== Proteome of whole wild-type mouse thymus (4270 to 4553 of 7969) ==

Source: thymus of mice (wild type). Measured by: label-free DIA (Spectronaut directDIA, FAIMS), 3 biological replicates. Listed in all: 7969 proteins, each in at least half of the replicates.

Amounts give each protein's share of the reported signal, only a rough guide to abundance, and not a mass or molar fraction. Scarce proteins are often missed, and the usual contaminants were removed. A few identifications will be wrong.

symbol,share (ppm),seen in
Avil,12,2/3
Acad8,12,3/3
Arhgef10l,12,3/3
Tpk1,12,3/3
Mak16,12,3/3
Hectd3,12,3/3
Gemin2,12,3/3
Bud23,12,3/3
Nin,12,3/3
Yipf3,12,3/3
Akr1e2,12,3/3
Cnrip1,12,3/3
Glrx5,12,3/3
Taf4,12,3/3
Hscb,12,3/3
Dlgap4,12,3/3
Myo18b,12,2/3
Ankle2,12,3/3
Ube2g2,12,3/3
Mcam,12,3/3
Znf800,12,3/3
Cdc123,12,3/3
Impact,12,3/3
Fam169b,12,3/3
Lonp2,12,3/3
Epb42,12,3/3
Xpnpep3,12,3/3
Lrrc20,12,3/3
Trappc9,12,3/3
Sike1,12,3/3
Amacr,12,3/3
Pdia5,12,3/3
Tax1bp3,12,3/3
Nfatc1,12,3/3
Phrf1,12,3/3
Gstt1,12,3/3
Tbc1d1,12,3/3
Pcm1,12,3/3
Dock1,12,3/3
Pi4k2a,12,3/3
Wdr89,12,3/3
Naxe,12,3/3
Cript,12,2/3
Zbp1,12,3/3
Gramd4,12,3/3
Ddx20,12,3/3
Unc119,12,3/3
Sptlc2,12,3/3
Ly6c1,12,3/3
Rgs19,12,3/3
Tpd52,12,3/3
Fam91a1,12,3/3
Eif2d,12,3/3
Ergic3,12,3/3
Fah,12,3/3
Focad,12,3/3
Zeb1,12,3/3
Plekha5,12,3/3
Mcat,12,3/3
Racgap1,12,3/3
Clybl,12,3/3
Nop53,12,3/3
Ss18,12,3/3
Flad1,12,3/3
Ptpn9,12,3/3
Ccdc117,12,3/3
Gins2,12,3/3
Synpo2,12,3/3
Ttf2,12,3/3
Mgat2,12,3/3
Ddx51,12,3/3
Lmcd1,12,2/3
Chchd6,12,3/3
Pole,12,3/3
Egln1,12,3/3
Lhpp,12,3/3
Pmf1,12,3/3
Slu7,12,3/3
Krit1,12,3/3
Rbm12b1,12,3/3
Bloc1s3,12,3/3
Znf668,12,3/3
Atp6ap2,12,3/3
Adar,12,3/3
Mtmr3,12,3/3
Pcyox1l,12,3/3
Pank2,12,3/3
Neu1,12,3/3
Kat7,12,3/3
Ndufaf1,12,3/3
Ubr1,12,3/3
Eif1ad,12,3/3
Ndufaf7,12,3/3
Ring1,12,3/3
Gins1,12,3/3
Ufsp2,12,3/3
Baiap2,12,3/3
Nkap,12,3/3
Cnot11,12,3/3
Ahdc1,12,3/3
Ccnb1,12,3/3
Maip1,12,3/3
Urb2,12,3/3
Arhgef16,12,3/3
Pdpr,12,3/3
Ccdc50,12,3/3
Nhp2,12,3/3
Tubgcp4,12,3/3
Dhrs13,12,3/3
Iscu,12,3/3
Smarcad1,12,3/3
Endov,12,2/3
Gcc2,12,3/3
Gpsm1,12,3/3
Swi5,12,3/3
Ndc1,12,3/3
Stard10,12,3/3
Chtf18,12,3/3
Mettl1,11,3/3
Suox,11,3/3
Yars2,11,3/3
Ampd3,11,3/3
Dgke,11,3/3
Usp35,11,3/3
Minpp1,11,3/3
Psd4,11,3/3
Smap1,11,3/3
Scn4b,11,2/3
Ltn1,11,3/3
Polr3f,11,3/3
Iba57,11,3/3
Arb2a,11,3/3
Cdca2,11,3/3
Uqcc1,11,3/3
Nol8,11,3/3
Msto1,11,3/3
Ppp1r12c,11,3/3
Cog3,11,3/3
Pitpnm2,11,3/3
Itm2a,11,3/3
Fdx1,11,3/3
Mpg,11,3/3
Dvl2,11,3/3
Q8C5K5,11,3/3
Gata3,11,3/3
Traf2,11,3/3
Mcm3ap,11,3/3
Phf23,11,3/3
Itga1,11,3/3
Nenf,11,3/3
Ganc,11,3/3
Afg2a,11,3/3
Phf3,11,3/3
Kdm3a,11,3/3
Slc9a1,11,3/3
Rnf214,11,3/3
Vamp2,11,3/3
Pias1,11,3/3
Acad11,11,3/3
Tjp1,11,3/3
Braf,11,3/3
Ovca2,11,3/3
Vps41,11,3/3
Mrrf,11,3/3
Amfr,11,3/3
Yeats4,11,3/3
Tfdp1,11,3/3
Akt1s1,11,3/3
Selenof,11,3/3
Setx,11,3/3
Itpkb,11,3/3
Dym,11,3/3
Irf2,11,3/3
Tbc1d22b,11,3/3
Evi2b,11,3/3
Rb1,11,3/3
Psme4,11,3/3
Ly6d,11,3/3
Rps6kb2,11,3/3
Man1a1,11,3/3
Parva,11,3/3
Rbck1,11,3/3
Ltv1,11,3/3
Gnpnat1,11,3/3
Itih4,11,3/3
Arg1,11,3/3
Helz2,11,3/3
Lama2,11,3/3
Dph1,11,3/3
Zhx2,11,3/3
Ranbp10,11,3/3
Rmnd5a,11,3/3
Aga,11,3/3
Riok1,11,3/3
Nme4,11,3/3
Elp6,11,3/3
Supv3l1,11,3/3
Actn3,11,3/3
Prkdc,11,3/3
Psen1,11,3/3
Madd,11,3/3
Cdk8,11,3/3
Mtmr12,11,3/3
Myo6,11,3/3
Tex264,11,3/3
Ppp3r1,11,3/3
Cc2d1a,11,3/3
Smdt1,11,3/3
Ndufab1,11,3/3
Utp11,11,3/3
Sel1l,11,3/3
Get4,11,3/3
Mrpl48,11,3/3
Washc2,11,3/3
Naglu,11,3/3
Sgf29,11,3/3
Tut7,11,3/3
C8b,11,3/3
Ino80,11,3/3
Gstt3,11,3/3
Lrrc42,11,3/3
Rin3,11,3/3
Lamc2,11,3/3
Nkrf,11,3/3
Lrp1,11,3/3
Calcoco1,11,3/3
Cds2,11,3/3
Sp3,11,3/3
Sars2,11,3/3
Serpinf2,11,3/3
Clec10a,11,3/3
Tcf20,11,3/3
Rrp15,11,3/3
Tmem9b,11,3/3
Q922M7,11,3/3
Mfn1,11,3/3
Tulp3,11,3/3
Polr3c,11,3/3
Oxr1,11,3/3
Gk,11,3/3
Whr1,11,3/3
Tmub1,11,3/3
Itgav,11,3/3
Mapre2,11,3/3
Rfk,11,3/3
Oas3,11,3/3
Arih2,11,3/3
C4b,11,3/3
Tmem65,11,3/3
Stambp,11,3/3
Utp23,11,3/3
Taf5,11,3/3
Mtnd4,11,3/3
Slc12a6,11,3/3
Pan2,11,3/3
Mlf2,11,3/3
Atp2b4,11,3/3
Myl11,11,2/3
Rufy2,11,3/3
Mxra7,11,3/3
Ripor2,11,3/3
Abcg3,11,3/3
Dcaf5,11,3/3
Chm,11,3/3
Fbxl8,11,3/3
Slc66a3,11,3/3
Ube2f,11,3/3
Med19,11,3/3
Odr4,11,3/3
Psmg4,11,3/3
Itgb3,11,3/3
Tsen54,11,3/3
Spats2,11,3/3
Commd10,11,3/3
Ndufaf4,11,3/3
Mrps2,11,3/3
Myl1,11,3/3
Hs1bp3,11,3/3
Rnf181,11,3/3
Msl2,11,3/3
Sirt6,11,3/3
Gvin1,11,3/3
Poglut2,11,3/3
Slc38a1,11,3/3